Title: Nervana 3, isoform E (nrv3), Drosophila melanogaster

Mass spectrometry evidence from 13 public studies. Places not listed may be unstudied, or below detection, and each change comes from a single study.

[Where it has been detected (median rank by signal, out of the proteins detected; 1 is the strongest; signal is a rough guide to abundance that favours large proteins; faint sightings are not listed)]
• head  no. 63 of 5300 (3 studies, 18 to 110)
• whole body  no. 270 of 3100 (3 studies, 240 to 800)
• flight muscle  no. 660 of 2200 (1 study)
• prepupa  no. 1200 of 6900 (1 study)
• larva  no. 2600 of 5100 (2 studies, 1800 to 3300)
• testis  no. 3000 of 5700 (1 study)

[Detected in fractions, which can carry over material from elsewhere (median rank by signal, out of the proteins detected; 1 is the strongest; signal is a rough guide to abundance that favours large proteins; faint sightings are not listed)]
• brain, mitochondria  no. 34 of 2000 (1 study)

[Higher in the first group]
• POLγ exonuclease-deficient mtDNA mutator vs tamas wild-type control — whole third instar Drosophila melanogaster larvae — 1.6-fold (n=4)

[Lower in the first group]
• P. entomophila infection (6 h) vs uninfected — dissected guts of adult male Drosophila melanogaster — 2-fold (n=5)
• salm knockdown vs wild type — indirect flight muscles of adult Drosophila melanogaster — 1.8-fold (n=2)

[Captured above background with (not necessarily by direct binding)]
• active TurboID-Rab2 Q65L vs inactive TurboID-Rab2 S20N — streptavidin pull-downs of biotinylated proteins from flies with pan-neuronal expression of TurboID-Rab2 — 2.8-fold (n=4)